Title: TG 16:0_18:0_20:3

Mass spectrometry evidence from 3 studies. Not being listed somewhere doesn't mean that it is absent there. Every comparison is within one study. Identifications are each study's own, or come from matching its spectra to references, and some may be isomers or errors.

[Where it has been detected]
whole organism (Caenorhabditis elegans); 1 study
adrenal gland (Mus musculus); 1 study
brown adipose tissue (Mus musculus); 1 study
ear skin (Mus musculus); 1 study
kidney (Mus musculus); 1 study
liver (Mus musculus); 1 study
skeletal muscle (Mus musculus); 1 study
small intestine (Mus musculus); 1 study
testis (Mus musculus); 1 study
blood plasma (Mus musculus); 1 study

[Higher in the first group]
ncl-1 RNAi vs control RNAi, day 12 of adulthood — whole Caenorhabditis elegans worms fed RNAi bacteria — 1.6-fold (n=5)

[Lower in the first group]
tif-IA RNAi vs control RNAi, day 6 of adulthood — whole Caenorhabditis elegans worms fed RNAi bacteria — 1.6-fold (n=5)
tif-IA RNAi vs control RNAi, day 12 of adulthood — whole Caenorhabditis elegans worms fed RNAi bacteria — 1.7-fold (n=5)